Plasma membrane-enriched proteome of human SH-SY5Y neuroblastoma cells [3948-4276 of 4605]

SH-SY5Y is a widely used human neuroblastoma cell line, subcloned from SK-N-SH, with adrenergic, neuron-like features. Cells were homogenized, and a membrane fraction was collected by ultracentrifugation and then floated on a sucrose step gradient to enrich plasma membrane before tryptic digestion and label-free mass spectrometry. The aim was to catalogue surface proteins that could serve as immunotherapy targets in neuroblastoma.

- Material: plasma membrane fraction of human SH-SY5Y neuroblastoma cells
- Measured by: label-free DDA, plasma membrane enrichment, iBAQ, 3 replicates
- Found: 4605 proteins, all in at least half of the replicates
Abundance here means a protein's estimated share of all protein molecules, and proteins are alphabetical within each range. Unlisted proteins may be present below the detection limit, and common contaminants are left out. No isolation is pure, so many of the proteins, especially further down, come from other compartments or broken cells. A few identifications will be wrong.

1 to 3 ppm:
AASDHPPT (L-aminoadipate-semialdehyde dehydrogenase-phosphopantetheinyl transferase): known location: cytoplasm and cytosol; ABCB4 (Phosphatidylcholine translocator ABCB4): known location: cell membrane and apical cell membrane; ABCC10 (ATP-binding cassette sub-family C member 10): known location: cell membrane and basolateral cell membrane; ABCD1 (ATP-binding cassette sub-family D member 1): known location: peroxisome and mitochondrion; ABCD4 (Lysosomal cobalamin transporter ABCD4): known location: endoplasmic reticulum and lysosome; ACBD6 (Acyl-CoA-binding domain-containing protein 6): known location: cytoplasm and nucleus; ACOT2/ACOT1 (Acyl-coenzyme A thioesterase 2, mitochondrial): known location: mitochondrion; ADGRL1 (Adhesion G protein-coupled receptor L1): known location: cell membrane and cell projection; AFAP1 (Actin filament-associated protein 1): known location: cytoplasm and cytoskeleton; AGO2 (Protein argonaute-2): known location: cytoplasm and p-body; AHCTF1 (Protein ELYS): known location: cytoplasm and nucleus; AKT2 (RAC-beta serine/threonine-protein kinase): known location: cytoplasm and nucleus; AKT3 (RAC-gamma serine/threonine-protein kinase): known location: nucleus and cytoplasm; ALG14 (UDP-N-acetylglucosamine transferase subunit ALG14): known location: endoplasmic reticulum; ANGPTL2 (Angiopoietin-related protein 2): known location: secreted; ANKRD17 (Ankyrin repeat domain-containing protein 17): known location: cytoplasm and nucleus; ANKRD28 (Serine/threonine-protein phosphatase 6 regulatory ankyrin repeat subunit A): known location: nucleus and nucleoplasm; APBB1 (Amyloid beta precursor protein binding family B member 1): known location: cell membrane and cytoplasm; AQR (RNA helicase aquarius): known location: nucleus and nucleoplasm; ARFGEF2 (Brefeldin A-inhibited guanine nucleotide-exchange protein 2): known location: cytoplasm and membrane; ARHGEF40 (Rho guanine nucleotide exchange factor 40): known location: cytoplasm; ARID1A (AT-rich interactive domain-containing protein 1A): known location: nucleus; ARMH3 (Armadillo-like helical domain-containing protein 3): known location: Golgi and cytoplasm; AS3MT (Arsenite methyltransferase): known location: cytoplasm and cytosol.
ASCC2 (Activating signal cointegrator 1 complex subunit 2): known location: nucleus; ATAT1 (Alpha-tubulin N-acetyltransferase 1): known location: cytoplasm and membrane; ATF6 (Cyclic AMP-dependent transcription factor ATF-6 alpha): known location: endoplasmic reticulum and Golgi; ATP7B (Copper-transporting ATPase 2): known location: Golgi and late endosome; AURKB (Aurora kinase B): known location: nucleus and chromosome; B3GALNT2 (UDP-GalNAc:beta-1,3-N-acetylgalactosaminyltransferase 2): known location: Golgi and endoplasmic reticulum; B4GALT3 (Beta-1,4-galactosyltransferase 3): known location: Golgi; BAZ1A (Bromodomain adjacent to zinc finger domain protein 1A): known location: nucleus; BICD2 (Protein bicaudal D homolog 2): known location: Golgi and cytoplasm; BRAT1 (Integrator complex assembly factor BRAT1): known location: nucleus and cytoplasm; BSDC1 (BSD domain-containing protein 1); C2CD2 (C2 domain-containing protein 2): known location: membrane; CACNB3 (Voltage-dependent L-type calcium channel subunit beta-3): known location: cytoplasm; CAMK2G (Calcium/calmodulin-dependent protein kinase type II subunit gamma): known location: sarcoplasmic reticulum membrane; CAPN7 (Calpain-7): known location: nucleus; CAST (Calpastatin); CCDC88C (Protein Daple): known location: cytoplasm and cell junction; CCDC93 (Coiled-coil domain-containing protein 93): known location: early endosome; CDC42BPA (Serine/threonine-protein kinase MRCK alpha): known location: cytoplasm and cell projection; CDC42BPB (Serine/threonine-protein kinase MRCK beta): known location: cytoplasm and cell membrane; CDH11 (Cadherin-11): known location: cell membrane; CEP131 (Centrosomal protein of 131 kDa): known location: cytoplasm and cytoskeleton; CHN1 (N-chimaerin); CHST11 (Carbohydrate sulfotransferase 11): known location: Golgi.
CHUK (Inhibitor of nuclear factor kappa-B kinase subunit alpha): known location: cytoplasm and nucleus; CIP2A (Protein CIP2A): known location: cytoplasm and chromosome; CLIP1 (CAP-Gly domain-containing linker protein 1): known location: cytoplasm and cytoskeleton; CLIP2 (CAP-Gly domain-containing linker protein 2): known location: cytoplasm and cytoskeleton; CLIP3 (CAP-Gly domain-containing linker protein 3): known location: cell membrane and cytoplasm; CNOT10 (CCR4-NOT transcription complex subunit 10): known location: cytoplasm and nucleus; COASY (Bifunctional coenzyme A synthase): known location: cytoplasm and mitochondrion; COG1 (Conserved oligomeric Golgi complex subunit 1): known location: Golgi; COG2 (Conserved oligomeric Golgi complex subunit 2): known location: Golgi; COG4 (Conserved oligomeric Golgi complex subunit 4): known location: cytoplasm and cytosol; CPSF1 (Cleavage and polyadenylation specificity factor subunit 1): known location: nucleus and nucleoplasm; CPXM1 (Probable carboxypeptidase X1): known location: secreted; CREBBP (CREB-binding protein): known location: cytoplasm and nucleus; CROT (Peroxisomal carnitine O-octanoyltransferase): known location: peroxisome; CRYZL1 (Quinone oxidoreductase-like protein 1): known location: early endosome; CTPS2 (CTP synthase 2); CUL4A (Cullin-4A); CUL4B (Cullin-4B): known location: cytoplasm and nucleus; DAGLA (Diacylglycerol lipase-alpha): known location: cell membrane and postsynaptic density membrane; DCAF13 (DDB1- and CUL4-associated factor 13): known location: nucleus and nucleolus; DCTD (Deoxycytidylate deaminase); DDX23 (Probable ATP-dependent RNA helicase DDX23): known location: nucleus and chromosome; DDX41 (Probable ATP-dependent RNA helicase DDX41): known location: nucleus and cytoplasm; DDX49 (Probable ATP-dependent RNA helicase DDX49): known location: nucleus and nucleolus.
DGKE (Diacylglycerol kinase epsilon): known location: membrane and cytoplasm; DHTKD1 (2-oxoadipate dehydrogenase complex component E1): known location: mitochondrion; DIP2C (Disco-interacting protein 2 homolog C); DIPK1B (Divergent protein kinase domain 1B): known location: endoplasmic reticulum; DKK3 (Dickkopf-related protein 3): known location: secreted; DOCK1 (Dedicator of cytokinesis protein 1): known location: cytoplasm and membrane; DOCK10 (Dedicator of cytokinesis protein 10): known location: nucleus and cytoplasm; DOCK6 (Dedicator of cytokinesis protein 6): known location: cytoplasm and perinuclear region; DOLK (Dolichol kinase): known location: endoplasmic reticulum; DST (Dystonin): known location: cytoplasm and cytoskeleton; DTX3 (Probable E3 ubiquitin-protein ligase DTX3): known location: cytoplasm; DVL3 (Segment polarity protein dishevelled homolog DVL-3): known location: cytoplasm; EIF4E2 (Eukaryotic translation initiation factor 4E type 2): known location: cytoplasm and p-body; ERC1 (ELKS/Rab6-interacting/CAST family member 1): known location: cytoplasm and cytoskeleton; EXOC6 (Exocyst complex component 6): known location: cytoplasm and perinuclear region; EXOC6B (Exocyst complex component 6B); FAM114A1 (Protein NOXP20): known location: cytoplasm; FAM171B (Protein FAM171B): known location: cytoplasmic granule and membrane; FBXO21 (F-box only protein 21); FBXO45 (F-box/SPRY domain-containing protein 1): known location: secreted and postsynaptic cell membrane; FKBP15 (FK506-binding protein 15): known location: cytoplasm and cell projection; FKTN (Ribitol-5-phosphate transferase FKTN): known location: Golgi and cytoplasm; FLNC (Filamin-C): known location: cytoplasm and membrane; FOCAD (Focadhesin): known location: cell junction and focal adhesion.
FOXO3 (Forkhead box protein O3): known location: cytoplasm and cytosol; FRG1 (Protein FRG1): known location: nucleus and cajal body; FRYL (Protein furry homolog-like); FZD6 (Frizzled-6): known location: membrane and cell membrane; GAB1 (GRB2-associated-binding protein 1); GCFC2 (Intron Large complex component GCFC2): known location: nucleus and nucleoplasm; GGA1 (ADP-ribosylation factor-binding protein GGA1): known location: Golgi and endosome membrane; GIGYF2 (GRB10-interacting GYF protein 2); GLE1 (mRNA export factor GLE1): known location: nucleus and cytoplasm; GNL2 (Nucleolar GTP-binding protein 2): known location: nucleus and nucleolus; GOLGA3 (Golgin subfamily A member 3): known location: cytoplasm and Golgi; GPAM (Glycerol-3-phosphate acyltransferase 1, mitochondrial): known location: mitochondrion; GPHN (Gephyrin): known location: postsynaptic cell membrane and cell membrane; GTF2E1 (General transcription factor IIE subunit 1): known location: nucleus; GTF2H2/GTF2H2C (General transcription factor IIH subunit 2): known location: nucleus; GTPBP10 (GTP-binding protein 10): known location: nucleus and nucleolus; HDGFL2 (Hepatoma-derived growth factor-related protein 2): known location: nucleus and cytoplasm; HECTD1 (E3 ubiquitin-protein ligase HECTD1); HIP1R (Huntingtin-interacting protein 1-related protein): known location: cytoplasm and perinuclear region; HMG20A (High mobility group protein 20A): known location: nucleus; HS1BP3 (HCLS1-binding protein 3); HSDL2 (Hydroxysteroid dehydrogenase-like protein 2): known location: peroxisome and mitochondrion; HSPA14 (Heat shock 70 kDa protein 14): known location: cytoplasm and cytosol; HSPA4L (Heat shock 70 kDa protein 4L): known location: cytoplasm and nucleus.
IFI30 (Gamma-interferon-inducible lysosomal thiol reductase): known location: secreted and lysosome; IFIT5 (Interferon-induced protein with tetratricopeptide repeats 5): known location: cell projection and ruffle membrane; IL17RD (Interleukin-17 receptor D): known location: Golgi and cell membrane; IMPDH1 (Inosine-5'-monophosphate dehydrogenase 1): known location: cytoplasm and nucleus; INPP4A (Inositol polyphosphate-4-phosphatase type I A): known location: early endosome membrane and recycling endosome membrane; INTS3 (Integrator complex subunit 3): known location: nucleus and cytoplasm; ITGB8 (Integrin beta-8): known location: cell membrane; IVD (Isovaleryl-CoA dehydrogenase, mitochondrial): known location: mitochondrion; IVNS1ABP (Influenza virus NS1A-binding protein): known location: cytoplasm and cytoskeleton; JPH4 (Junctophilin-4): known location: cell membrane and endoplasmic reticulum; KAT7 (Histone acetyltransferase KAT7): known location: nucleus and chromosome; KCNQ5 (Potassium voltage-gated channel subfamily KQT member 5): known location: cell membrane; KIF16B (Kinesin-like protein KIF16B): known location: cytoplasm and cytoskeleton; KIF23 (Kinesin-like protein KIF23): known location: nucleus and cytoplasm; KIF3A (Kinesin-like protein KIF3A): known location: cytoplasm and cytoskeleton; KIF4A/KIF4B (Chromosome-associated kinesin KIF4A): known location: nucleus and cytoplasm; KIFC1 (Kinesin-like protein KIFC1): known location: nucleus and cytoplasm; LAMA5 (Laminin subunit alpha-5): known location: secreted and extracellular space; LIG1 (DNA ligase 1): known location: nucleus; LMO7 (LIM domain only protein 7); LOXL2 (Lysyl oxidase homolog 2): known location: secreted and extracellular space; LRCH1 (Leucine-rich repeat and calponin homology domain-containing protein 1): known location: cytoplasm; LRFN1 (Leucine-rich repeat and fibronectin type III domain-containing protein 1): known location: membrane and synapse; LRIG2 (Leucine-rich repeats and immunoglobulin-like domains protein 2): known location: cell membrane and cytoplasm.
LRP5 (Low-density lipoprotein receptor-related protein 5): known location: membrane and endoplasmic reticulum; LTN1 (E3 ubiquitin-protein ligase listerin): known location: cytoplasm and cytosol; MAGED1 (Melanoma-associated antigen D1): known location: cytoplasm and cell membrane; MANSC1 (MANSC domain-containing protein 1): known location: membrane; MAP1S (Microtubule-associated protein 1S): known location: nucleus and cytoplasm; MAPK14 (Mitogen-activated protein kinase 14): known location: cytoplasm and nucleus; MAPK8IP3 (C-Jun-amino-terminal kinase-interacting protein 3): known location: cytoplasm and Golgi; MCMBP (Mini-chromosome maintenance complex-binding protein): known location: nucleus; MDC1 (Mediator of DNA damage checkpoint protein 1): known location: nucleus and chromosome; METTL13 (eEF1A lysine and N-terminal methyltransferase): known location: cytoplasm and nucleus; MEX3A (RNA-binding protein MEX3A): known location: cytoplasm and nucleus; MFAP3 (Microfibril-associated glycoprotein 3): known location: cell membrane; MFSD9 (Major facilitator superfamily domain-containing protein 9): known location: membrane; MLST8 (Target of rapamycin complex subunit LST8): known location: lysosome and cytoplasm; MMAB (Corrinoid adenosyltransferase MMAB): known location: mitochondrion; MON2 (Protein MON2 homolog): known location: early endosome membrane; MPRIP (Myosin phosphatase Rho-interacting protein): known location: cytoplasm and cytoskeleton; MRI1 (Methylthioribose-1-phosphate isomerase): known location: nucleus and cytoplasm; MRPS5 (Small ribosomal subunit protein uS5m): known location: mitochondrion; MSH2 (DNA mismatch repair protein Msh2): known location: nucleus and chromosome; MSH6 (DNA mismatch repair protein Msh6): known location: nucleus and chromosome; MTA1 (Metastasis-associated protein MTA1): known location: nucleus and cytoplasm; MTCL2 (Microtubule cross-linking factor 2): known location: cytoplasm and cytoskeleton; MTFR1 (Mitochondrial fission regulator 1): known location: mitochondrion.
MTHFD1L (Monofunctional C1-tetrahydrofolate synthase, mitochondrial): known location: mitochondrion; MTMR9 (Myotubularin-related protein 9): known location: cytoplasm and cell projection; MTNAP1 (Mitochondrial nucleoid-associated protein 1): known location: mitochondrion; MTOR (Serine/threonine-protein kinase mTOR): known location: lysosome and endoplasmic reticulum; MYCBP2 (E3 ubiquitin-protein ligase MYCBP2): known location: nucleus and cell projection; MYLK (Myosin light chain kinase, smooth muscle): known location: cytoplasm and cell projection; NAALAD2 (N-acetylated-alpha-linked acidic dipeptidase 2): known location: cell membrane; NAE1 (NEDD8-activating enzyme E1 regulatory subunit): known location: cell membrane; NAGLU (Alpha-N-acetylglucosaminidase): known location: lysosome; NCAM2 (Neural cell adhesion molecule 2): known location: cell membrane; NCAPD3 (Condensin-2 complex subunit D3): known location: nucleus; NELFCD (Negative elongation factor C/D): known location: nucleus; NEMF (Ribosome quality control complex subunit NEMF): known location: cytoplasm and cytosol; NEU1 (Sialidase-1): known location: lysosome and cell membrane; NIF3L1 (NIF3-like protein 1): known location: cytoplasm and nucleus; NIPBL (Nipped-B-like protein): known location: nucleus and chromosome; NLE1 (Notchless protein homolog 1): known location: nucleus and nucleolus; NME7 (Nucleoside diphosphate kinase homolog 7): known location: cytoplasm and cytoskeleton; NOB1 (RNA-binding protein NOB1): known location: nucleus; NOP14 (Nucleolar protein 14): known location: nucleus and nucleolus; NR2F1 (COUP transcription factor 1): known location: nucleus; NSMCE4A (Non-structural maintenance of chromosomes element 4 homolog A): known location: nucleus and chromosome; NTPCR (Cancer-related nucleoside-triphosphatase); NTRK1 (High affinity nerve growth factor receptor): known location: cell membrane and early endosome membrane.
NUB1 (NEDD8 ultimate buster 1): known location: nucleus; NUP188 (Nucleoporin NUP188): known location: nucleus and nuclear pore complex; NUP98 (Nuclear pore complex protein Nup98-Nup96): known location: nucleus and nuclear pore complex; OGFOD1 (Prolyl 3-hydroxylase OGFOD1): known location: cytoplasm and nucleus; OGFR (Opioid growth factor receptor): known location: cytoplasm and nucleus; OGT (UDP-N-acetylglucosamine--peptide N-acetylglucosaminyltransferase 110 kDa subunit): known location: nucleus and cytoplasm; ORC2 (Origin recognition complex subunit 2): known location: nucleus; OSBPL3 (Oxysterol-binding protein-related protein 3): known location: endoplasmic reticulum and cytoplasm; PALLD (Palladin): known location: cytoplasm and cytoskeleton; PANK4 (4'-phosphopantetheine phosphatase): known location: cytoplasm; PATZ1 (POZ-, AT hook-, and zinc finger-containing protein 1): known location: nucleus; PBRM1 (Protein polybromo-1): known location: nucleus; PCCB (Propionyl-CoA carboxylase beta chain, mitochondrial): known location: mitochondrion; PDE4B (3',5'-cyclic-AMP phosphodiesterase 4B): known location: cytoplasm and cell membrane; PDLIM7 (PDZ and LIM domain protein 7): known location: cytoplasm and cytoskeleton; PDXK (Pyridoxal kinase): known location: cytoplasm and cytosol; PGM2 (Phosphopentomutase): known location: cytoplasm and cytosol; PIGO (GPI ethanolamine phosphate transferase 3, catalytic subunit): known location: endoplasmic reticulum; PIK3R4 (Phosphoinositide 3-kinase regulatory subunit 4): known location: late endosome and cytoplasmic vesicle; PITPNA (Phosphatidylinositol transfer protein alpha isoform): known location: cytoplasm and nucleus; PKN2 (Serine/threonine-protein kinase N2): known location: cytoplasm and nucleus; PLIN2 (Perilipin-2): known location: membrane and lipid droplet; PLRG1 (Pleiotropic regulator 1): known location: nucleus; PLS1 (Plastin-1): known location: cytoplasm and cell projection.
PMPCA (Mitochondrial-processing peptidase subunit alpha): known location: mitochondrion; PNPO (Pyridoxine-5'-phosphate oxidase); POGZ (Pogo transposable element with ZNF domain): known location: nucleus and chromosome; POLE3 (DNA polymerase epsilon subunit 3): known location: nucleus; POLR1A (DNA-directed RNA polymerase I subunit RPA1): known location: nucleus and nucleolus; POLR1E (DNA-directed RNA polymerase I subunit RPA49): known location: nucleus and nucleolus; POLR2A (DNA-directed RNA polymerase II subunit RPB1): known location: nucleus and cytoplasm; POLRMT (DNA-directed RNA polymerase, mitochondrial): known location: mitochondrion; POMT2 (Protein O-mannosyl-transferase 2): known location: endoplasmic reticulum; PPIG (Peptidyl-prolyl cis-trans isomerase G): known location: nucleus; PPP1R13B (Apoptosis-stimulating of p53 protein 1): known location: cytoplasm and nucleus; PPP1R9A (Neurabin-1): known location: cytoplasm and cytoskeleton; PPP1R9B (Neurabin-2): known location: cytoplasm and cytoskeleton; PPP3R1 (Calcineurin subunit B type 1): known location: cytoplasm and cytosol; PRC1 (Protein regulator of cytokinesis 1): known location: nucleus and cytoplasm; PRIM1 (DNA primase small subunit); PRKAB2 (5'-AMP-activated protein kinase subunit beta-2); PRKAR1B (cAMP-dependent protein kinase type I-beta regulatory subunit): known location: cell membrane; PRKD2 (Serine/threonine-protein kinase D2): known location: cytoplasm and cell membrane; PRPS2 (Ribose-phosphate pyrophosphokinase 2); PTCD3 (Small ribosomal subunit protein mS39): known location: mitochondrion; PTK2 (Focal adhesion kinase 1): known location: cell junction and focal adhesion; PTPMT1 (Phosphatidylglycerophosphatase and protein-tyrosine phosphatase 1): known location: mitochondrion; PUS1 (Pseudouridylate synthase 1 homolog): known location: mitochondrion and nucleus.
PXN (Paxillin): known location: cytoplasm and cytoskeleton; QRICH1 (Transcriptional regulator QRICH1): known location: nucleus and cytoplasm; RAB36 (Ras-related protein Rab-36): known location: Golgi; RABEP1 (Rab GTPase-binding effector protein 1): known location: cytoplasm and early endosome; RAD50 (DNA repair protein RAD50): known location: nucleus and chromosome; RBM12 (RNA-binding protein 12): known location: nucleus; REPIN1 (DNA-binding protein REPIN1): known location: nucleus and cytoplasm; RGPD3/RGPD4 (RanBP2-like and GRIP domain-containing protein 3); RIMS2 (Regulating synaptic membrane exocytosis protein 2): known location: cell membrane and synapse; RMDN2 (Regulator of microtubule dynamics protein 2): known location: membrane and cytoplasm; RNASEH2B (Ribonuclease H2 subunit B): known location: nucleus; ROCK2 (Rho-associated protein kinase 2): known location: cytoplasm and cell membrane; RPTOR (Regulatory-associated protein of mTOR): known location: lysosome and cytoplasm; RTF2 (Replication termination factor 2): known location: chromosome; SAPCD2 (Suppressor APC domain-containing protein 2): known location: cytoplasm and nucleus; SCAF4 (SR-related and CTD-associated factor 4): known location: nucleus; SDK1 (Protein sidekick-1): known location: cell membrane and synapse; SEC14L1 (SEC14-like protein 1): known location: cytoplasm and Golgi; SEC16A (Protein transport protein Sec16A): known location: endoplasmic reticulum and Golgi; SEC24A (Protein transport protein Sec24A): known location: cytoplasmic vesicle and copii-coated vesicle membrane; SELENON (Selenoprotein N): known location: endoplasmic reticulum; SEMA3A (Semaphorin-3A): known location: secreted; SEPTIN3 (Neuronal-specific septin-3): known location: cytoplasm and cytoskeleton; SEPTIN5 (Septin-5): known location: cytoplasm and cytoskeleton.
SERPINB6 (Serpin B6): known location: cytoplasm; SGCE (Epsilon-sarcoglycan): known location: cell membrane and sarcolemma; SHD (SH2 domain-containing adapter protein D); SIPA1L2 (Signal-induced proliferation-associated 1-like protein 2); SLC25A51 (Mitochondrial nicotinamide adenine dinucleotide transporter SLC25A51): known location: mitochondrion; SLIT3 (Slit homolog 3 protein): known location: secreted; SLK (STE20-like serine/threonine-protein kinase): known location: cytoplasm; SLTM (SAFB-like transcription modulator): known location: nucleus; SMARCAD1 (SWI/SNF-related matrix-associated actin-dependent regulator of chromatin subfamily A containing DEAD/H box 1): known location: nucleus and chromosome; SMPD2 (Sphingomyelin phosphodiesterase 2): known location: cell membrane; SNAP47 (Synaptosomal-associated protein 47): known location: endomembrane system and cytoplasm; SNX16 (Sorting nexin-16): known location: early endosome membrane and late endosome membrane; SPAG1 (Sperm-associated antigen 1): known location: cytoplasm and dynein axonemal particle; SPRY1 (Protein sprouty homolog 1): known location: cytoplasm and membrane; STAT1 (Signal transducer and activator of transcription 1-alpha/beta): known location: cytoplasm and nucleus; STAT2 (Signal transducer and activator of transcription 2): known location: cytoplasm and nucleus; SUCO (SUN domain-containing ossification factor): known location: rough endoplasmic reticulum membrane; SYNE1 (Nesprin-1): known location: nucleus and cytoplasm; SYT9 (Synaptotagmin-9): known location: cytoplasmic vesicle and secretory vesicle; TACC3 (Transforming acidic coiled-coil-containing protein 3): known location: cytoplasm and cytoskeleton; TAF6 (Transcription initiation factor TFIID subunit 6): known location: nucleus; TBC1D23 (TBC1 domain family member 23): known location: Golgi and cytoplasmic vesicle; TBC1D5 (TBC1 domain family member 5): known location: endosome membrane and cytoplasmic vesicle; TELO2 (Telomere length regulation protein TEL2 homolog): known location: cytoplasm and membrane.
TH (Tyrosine 3-monooxygenase): known location: cytoplasm and perinuclear region; TIAM1 (Rho guanine nucleotide exchange factor TIAM1): known location: cell junction and cell membrane; TKFC (Triokinase/FMN cyclase); TMCC1 (Transmembrane and coiled-coil domains protein 1): known location: endoplasmic reticulum; TMEM131 (Transmembrane protein 131): known location: membrane; TMEM38B (Trimeric intracellular cation channel type B): known location: endoplasmic reticulum; TMEM62 (Transmembrane protein 62): known location: membrane; TP53BP1 (TP53-binding protein 1): known location: nucleus and chromosome; TPR (Nucleoprotein TPR): known location: nucleus and nuclear pore complex; TPX2 (Targeting protein for Xklp2): known location: nucleus and cytoplasm; TRAPPC10 (Trafficking protein particle complex subunit 10): known location: Golgi; TRAPPC11 (Trafficking protein particle complex subunit 11): known location: Golgi; TRIL (TLR4 interactor with leucine rich repeats): known location: membrane; TRIM32 (E3 ubiquitin-protein ligase TRIM32): known location: cytoplasm and mitochondrion; TRIM33 (E3 ubiquitin-protein ligase TRIM33): known location: nucleus; TRMT2A (tRNA (uracil-5-)-methyltransferase homolog A): known location: cytoplasm and cytosol; TRNT1 (CCA tRNA nucleotidyltransferase 1, mitochondrial): known location: mitochondrion and cytoplasm; TSC2 (Tuberin): known location: lysosome and cytoplasm; TTI1 (TELO2-interacting protein 1 homolog): known location: cytoplasm; TUBGCP4 (Gamma-tubulin complex component 4): known location: cytoplasm and cytoskeleton; UBE3A (Ubiquitin-protein ligase E3A): known location: cytoplasm and nucleus; USP10 (Ubiquitin carboxyl-terminal hydrolase 10): known location: cytoplasm and nucleus; USP4 (Ubiquitin carboxyl-terminal hydrolase 4): known location: cytoplasm and nucleus; UTP14A (U3 small nucleolar RNA-associated protein 14 homolog A): known location: nucleus and nucleolus.
UTP18 (U3 small nucleolar RNA-associated protein 18 homolog): known location: nucleus and nucleolus; UTP3 (Something about silencing protein 10): known location: nucleus and nucleolus; UTP6 (U3 small nucleolar RNA-associated protein 6 homolog): known location: nucleus and nucleolus; VPS41 (Vacuolar protein sorting-associated protein 41 homolog): known location: endosome membrane and late endosome membrane; WASH3P/WASH2P/WASHC1 (Putative WAS protein family homolog 3): known location: early endosome and early endosome membrane; WASHC2A (WASH complex subunit 2A): known location: early endosome membrane and cell membrane; WDR20 (WD repeat-containing protein 20): known location: cytoplasm and nucleus; WDR26 (WD repeat-containing protein 26): known location: cytoplasm and nucleus; WIPI2 (WD repeat domain phosphoinositide-interacting protein 2): known location: preautophagosomal structure membrane; XAB2 (Pre-mRNA-splicing factor SYF1): known location: nucleus; XPO6 (Exportin-6): known location: nucleus and cytoplasm; XYLT2 (Xylosyltransferase 2): known location: Golgi and secreted; YARS2 (Tyrosine--tRNA ligase, mitochondrial): known location: mitochondrion; ZFP30/ZFP82/ZFP14/… (Zinc finger protein 30 homolog): known location: nucleus; ZMYM2 (Zinc finger MYM-type protein 2): known location: nucleus; ZNF3 (Zinc finger protein 3): known location: nucleus; ZNF598 (E3 ubiquitin-protein ligase ZNF598): known location: cytoplasm and cytosol.